CEBPB, CCAAT/enhancer-binding protein beta in Homo sapiens (entries 1 to 207 of 414)

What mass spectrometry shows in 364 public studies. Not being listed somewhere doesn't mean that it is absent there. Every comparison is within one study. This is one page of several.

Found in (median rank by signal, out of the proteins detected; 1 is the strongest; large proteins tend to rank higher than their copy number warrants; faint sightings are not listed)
* intermediate monocytes; #820 of 4100 (1 study)
* OCI cells; #870 of 2900 (1 study)
* monocytes; #1100 of 3400 (2 studies, 1000 to 1100)
* CuFi-5 cells; #1300 of 3700 (1 study)
* skin tumor; #1700 of 6500 (1 study)
* MD55A3 cells; #1900 of 7700 (1 study)
* pericytes (Homo sapiens with Severe acute respiratory syndrome coronavirus 2); #1800 of 6500 (1 study)
* PSN1 cells; #2100 of 8900 (1 study)
* mammary epithelial and breast cancer cell lines; #1500 of 4300 (1 study)
* IMR-90 cells; #2000 of 7500 (1 study)
* placental villi; #1300 of 3200 (1 study)
* mesenchymal stem cells; #1900 of 6300 (1 study)
* pericytes (Homo sapiens with Human immunodeficiency virus 1 with Severe acute respiratory syndrome coronavirus 2); #1900 of 6500 (1 study)
* placental villi (Homo sapiens with Zika virus); #1400 of 3200 (1 study)
* NCI-H2030 cells; #1900 of 6200 (1 study)
* MCF10A cells; #1900 of 6300 (7 studies, 1100 to 4700)
* pancreatic cancer cells; #2100 of 7000 (2 studies, 1800 to 2400)
* KM12C cells; #2100 of 6800 (1 study)
* Ishikawa cells; #2100 of 6800 (1 study)
* microglia; #2200 of 7200 (1 study)
* cholangiocytes; #2200 of 7500 (1 study)
* NCI-H292 cells; #2100 of 6000 (1 study)
* LM3 cells; #1900 of 5300 (1 study)
* BT-20 cells; #2400 of 8100 (1 study)
* dermal fibroblasts; #2100 of 5800 (5 studies, 1800 to 3500)
* ACH-3P cells; #1400 of 2600 (1 study)
* BeWo b30 cells; #1700 of 4000 (1 study)
* SK-BR-3 cells; #1900 of 4500 (2 studies, 1800 to 2000)
* decidua; #1200 of 1900 (1 study)
* 1321N1 cells; #2900 of 11000 (1 study)
* KM12SM cells; #2300 of 6700 (1 study)
* gingival fibroblasts (Homo sapiens with Human alphaherpesvirus 1); #2100 of 5200 (1 study)
* A549-ACE2 cells (Homo sapiens with Severe acute respiratory syndrome-related coronavirus); #2200 of 5700 (1 study)
* monocyte-derived macrophages; #1900 of 4300 (7 studies, 880 to 3700)
* fibroblasts (Homo sapiens with Human betaherpesvirus 5); #2400 of 6900 (1 study)
* OVCAR-3 cells; #2700 of 8700 (2 studies, 1900 to 3600)
* HSC-6 cells; #1700 of 3200 (1 study)
* BLM cells; #2700 of 7700 (1 study)
* cartilage chondrocytes; #1700 of 3100 (1 study)
* fibroblasts; #2600 of 7000 (4 studies, 1600 to 4900)
* DKFZ-BT66 cells; #2300 of 5700 (1 study)
* MDA-MB-468 cells; #2300 of 5400 (4 studies, 2100 to 2400)
* head and neck squamous cell carcinoma tumor; #3000 of 9200 (1 study)
* SUM159PT cells; #2400 of 6000 (4 studies, 760 to 2900)
* HBEC3-KT cells; #2100 of 4600 (1 study)
* blood neutrophils; #2000 of 4000 (5 studies, 1500 to 2300)
* AMO-1 cells; #2300 of 5300 (1 study)
* SEM cells; #2900 of 8100 (1 study)
* patient-derived tumoroids; #2600 of 6600 (1 study)
* THP-1 cells; #2500 of 6000 (3 studies, 1800 to 2800)
* SK-MEL-28 cells; #3400 of 11000 (1 study)
* N/TERT-1 keratinocytes; #2700 of 6900 (1 study)
* H1944 cells; #1700 of 2700 (1 study)
* SNU-387 cells; #2700 of 6300 (2 studies, 1700 to 3600)
* K562 cells; #2800 of 7100 (7 studies, 2200 to 5700)
* SU.86.86 cells; #3000 of 7900 (1 study)
* pericytes; #2700 of 6500 (1 study)
* bronchoalveolar lavage fluid; #2300 of 4600 (1 study)
* HepG2 cells; #3000 of 7800 (12 studies, middle half 2200 to 3700)
* keratinocytes; #2200 of 4200 (1 study)
* HK-2 cells (Homo sapiens with Severe acute respiratory syndrome coronavirus 2); #2200 of 4300 (1 study)
* skin fibroblasts; #2400 of 5000 (4 studies, 1600 to 4100)
* H460 cells; #2400 of 4800 (2 studies, 1100 to 3700)
* neutrophils; #1900 of 3100 (4 studies, 930 to 2300)
* astrocytes (Homo sapiens with Severe acute respiratory syndrome coronavirus 2); #2600 of 5600 (1 study)
* intracellular in epithelial cells (Pseudomonas aeruginosa with Homo sapiens); #2300 of 4200 (1 study)
* PEO1 cells; #2800 of 6300 (1 study)
* astrocytes (Homo sapiens with Human immunodeficiency virus 1 with Severe acute respiratory syndrome coronavirus 2); #2700 of 5600 (1 study)
* peripheral blood mononuclear cells; #2800 of 6300 (3 studies, 2700 to 3600)
* MDA-MB-231 cells; #2700 of 5900 (15 studies, middle half 1900 to 3600)
* U-87 MG cells; #3100 of 7400 (3 studies, 2000 to 3500)
* cultured breast cell line; #3000 of 6900 (1 study)
* A549 cells; #3100 of 7200 (17 studies, middle half 2600 to 4000)
* PL-21 cells; #2700 of 5700 (1 study)
* LM2 cells; #3100 of 7400 (1 study)
* articular chondrocytes; #3100 of 7200 (1 study)
* AC16 cells (Homo sapiens with Severe acute respiratory syndrome coronavirus 2); #2400 of 4400 (1 study)
* gastric cancer cell lines; #3200 of 7500 (1 study)
* SCC-25 cells; #2100 of 3300 (1 study)
* T-ALL cells; #3200 of 7500 (1 study)
* iPSC-derived macrophages; #2700 of 5300 (3 studies, 2500 to 3200)
* A375R cells; #2800 of 5600 (1 study)
* Huh7 cells; #3300 of 7500 (4 studies, 2400 to 5800)
* MCF7 cells; #3300 of 7200 (13 studies, middle half 2600 to 4200)
* OKF6/TERT1 cells; #2500 of 4100 (1 study)
* OECM-1 cells; #3200 of 6700 (1 study)
* LS180 cells; #4000 of 11000 (1 study)
* cultured adipocytes; #3000 of 6000 (1 study)
* DKFZ-BT40 cells; #2900 of 5600 (1 study)
* luminal progenitor cells; #3000 of 5800 (1 study)
* THP-1 macrophages; #2900 of 5600 (3 studies, 2500 to 3100)
* A549 cells (Homo sapiens with Influenza A virus); #3600 of 8600 (3 studies, 2600 to 4300)
* lung; #3400 of 7300 (4 studies, 2300 to 4400)
* 143B cells; #2700 of 4500 (1 study)
* Flp-In T-REx 293 cells; #3600 of 8300 (1 study)
* A549-ACE2 cells (Homo sapiens with Severe acute respiratory syndrome coronavirus 2); #3100 of 6000 (2 studies, 2100 to 4100)
* foreskin fibroblasts; #2800 of 4800 (1 study)
* NCI-H660 cells; #3900 of 9500 (1 study)
* OV81.2 cells; #3400 of 7200 (1 study)
* macrophages; #2500 of 3900 (1 study)
* KM12 cells; #3300 of 6700 (1 study)
* H4 cells; #2900 of 5100 (1 study)
* HMy2.C1R cells; #3600 of 7700 (1 study)
* prostate cancer cells; #3800 of 8400 (2 studies, 3700 to 3900)
* A549 cells (Homo sapiens with Simian adenovirus Y25 with Severe acute respiratory syndrome coronavirus 2); #3300 of 6400 (1 study)
* LPS141 cells; #3400 of 6600 (1 study)
* OV231 cells; #3500 of 7200 (1 study)
* OVCAR-8 cells; #3300 of 6000 (1 study)
* SK-MEL-147 cells; #3700 of 8000 (1 study)
* MFM223 and MDA-MB-231 cells; #3500 of 6900 (1 study)
* peripheral blood AML blasts; #3200 of 5500 (1 study)
* CD8+ CAR-T cells; #3400 of 6400 (1 study)
* SiHa cells (Homo sapiens with Human papillomavirus type 16); #2700 of 3900 (1 study)
* SW1990 cells; #3600 of 7000 (1 study)
* soleus muscle; #3300 of 5800 (1 study)
* A549-hACE2 cells; #3500 of 6700 (1 study)
* T47D cells; #3600 of 6900 (1 study)
* cancer cell lines; #3700 of 7300 (1 study)
* HT-29 cells; #4100 of 9100 (3 studies, 2800 to 4500)
* A431 cells; #3900 of 8000 (2 studies, 2900 to 4800)
* BT-549 cells; #3700 of 7200 (2 studies, 2300 to 5100)
* A-498 cells; #3700 of 7400 (1 study)
* T24 cells; #3300 of 5700 (3 studies, 1100 to 3600)
* HMC3 cells; #3900 of 8100 (2 studies, 3400 to 4400)
* A549-ACE2 cells; #3400 of 6000 (2 studies, 2900 to 3900)
* 22Rv1 cells; #3100 of 5100 (3 studies, 2800 to 3300)
* A549-hACE2 cells (Homo sapiens with Severe acute respiratory syndrome coronavirus 2); #3600 of 6700 (1 study)
* A375 cells; #3600 of 6800 (5 studies, 1900 to 4100)
* tumor pericytes; #3300 of 5600 (1 study)
* OCI-AML3 cells; #3400 of 6000 (1 study)
* KMS-34 cells; #3000 of 4700 (1 study)
* SIG-M5 cells; #3400 of 5800 (1 study)
* Hs 578T cells; #3400 of 5800 (1 study)
* AML blasts; #3400 of 5800 (2 studies, 3000 to 3900)
* HaCaT cells (Homo sapiens with Human alphaherpesvirus 1); #3500 of 5800 (1 study)
* ARPE-19 cells; #4100 of 8300 (1 study)
* Jurkat cells; #4000 of 7500 (1 study)
* iPSC-derived retinal pigment epithelium; #4000 of 7600 (1 study)
* SW620 cells; #3700 of 6500 (1 study)
* AsPC-1 cells; #3800 of 6700 (1 study)
* VL-17A cells; #3600 of 6100 (1 study)
* SK-MEL-2 cells; #4200 of 8000 (1 study)
* NCI-H1975 cells; #4200 of 7900 (1 study)
* pleura; #3500 of 5500 (1 study)
* hepatocytes; #3400 of 5100 (1 study)
* THP-1 macrophages (Homo sapiens with Vaccinia virus); #4000 of 7200 (1 study)
* HCT116 cells; #4300 of 8300 (7 studies, 3200 to 6100)
* U2OS cells; #4200 of 7800 (4 studies, 3100 to 6900)
* Huh7 cells (Homo sapiens with Severe acute respiratory syndrome coronavirus 2); #4200 of 7600 (1 study)
* peripheral blood leukemia cells; #3600 of 5600 (2 studies, 3200 to 3900)
* GAMG cells; #4100 of 7400 (1 study)
* liver; #4200 of 7500 (2 studies, 3300 to 5100)
* BE(2)-C cells; #3600 of 5400 (2 studies, 2000 to 5100)
* astrocytes; #3600 of 5600 (1 study)
* PC-3 cells; #4100 of 7200 (4 studies, 780 to 4400)
* HT-1080 cells; #3500 of 5000 (3 studies, 2500 to 4600)
* U1 cells (Homo sapiens with Human immunodeficiency virus 1); #3900 of 6400 (1 study)
* RPMI-8226 cells; #3800 of 6200 (2 studies, 3100 to 4500)
* HFFF-TERT fibroblasts (Homo sapiens with human cytomegalovirus); #4200 of 7300 (1 study)
* ML-2 cells; #3700 of 5800 (1 study)
* leukemic stem/progenitor cells; #4400 of 7800 (1 study)
* OCI-AML2 cells; #3900 of 6100 (1 study)
* CD4+ T cells; #4400 of 7700 (2 studies, 4200 to 4600)
* SKM-1 cells; #3900 of 6000 (1 study)
* melanoma; #4300 of 7300 (1 study)
* CD34+ hematopoietic stem/progenitor cells; #4200 of 7000 (1 study)
* PNT1A cells; #3700 of 5300 (1 study)
* LNCaP cells; #4100 of 6600 (3 studies, 1900 to 4300)
* EBC-1 cells; #4300 of 7100 (1 study)
* HEK293T cells; #4800 of 9000 (4 studies, 2800 to 7000)
* colorectal tumor; #5100 of 10000 (1 study)
* glioma stem cells; #4300 of 7000 (1 study)
* U-937 cells; #3900 of 5800 (3 studies, 1700 to 4500)
* Calu-3 cells; #4500 of 7400 (2 studies, 4200 to 4700)
* glioblastoma cells; #4800 of 8700 (2 studies, 4600 to 5000)
* HFFF-TERT fibroblasts (Homo sapiens with Human betaherpesvirus 5); #4600 of 7800 (1 study)
* 1BR3-hTERT cells; #4500 of 7400 (1 study)
* placenta barrier model; #4500 of 7200 (1 study)
* trophectoderm-like cells; #4900 of 8600 (1 study)
* Huh7 cells (Homo sapiens with SARS coronavirus); #4200 of 6500 (1 study)
* hepatic stellate cells; #4200 of 6400 (1 study)
* mobilized peripheral blood CD34+ cells; #4900 of 8300 (1 study)
* liver metastasis; #4500 of 7000 (1 study)
* 293T cells; #4600 of 7600 (1 study)
* Calu-3 cells (Homo sapiens with Severe acute respiratory syndrome coronavirus 2); #4600 of 7500 (2 studies, 4200 to 5000)
* DLD-1 cells; #5200 of 9300 (2 studies, 4800 to 5600)
* iPSC-derived microglia; #4300 of 6500 (1 study)
* valve interstitial cells; #4700 of 7600 (1 study)
* skin organoid epidermis; #4500 of 7100 (1 study)
* choroid plexus organoids; #4300 of 6300 (1 study)
* WM239A cells; #4600 of 7100 (1 study)
* 293T cells (Homo sapiens with Severe acute respiratory syndrome coronavirus 2); #4700 of 7600 (1 study)
* HaCaT cells; #5000 of 8400 (3 studies, 3500 to 5500)
* KYSE-270 cells; #5000 of 8300 (1 study)
* MV4-11 cells; #4500 of 6700 (3 studies, 3600 to 4700)
* K029A cells; #4400 of 6300 (1 study)
* embryoid bodies; #5200 of 8900 (1 study)
* induced pluripotent stem cells; #5200 of 8800 (2 studies, 3900 to 6600)
* prostate cancer organoids; #4700 of 7100 (1 study)
* HEK293 cells; #5300 of 8700 (5 studies, 4100 to 6200)
* cultured cancer cells; #5200 of 8300 (1 study)
* fibroblasts (Homo sapiens with Murine respirovirus); #4900 of 7300 (1 study)
* PANC-1 cells; #5000 of 7800 (1 study)
* SW480 cells; #5100 of 7700 (4 studies, 3100 to 6200)
* Caco-2 cells; #5000 of 7400 (1 study)
* SNU-C5 cells (Homo sapiens with Escherichia coli); #5600 of 9100 (1 study)
* ovarian tumor; #5300 of 8100 (2 studies, 4500 to 6100)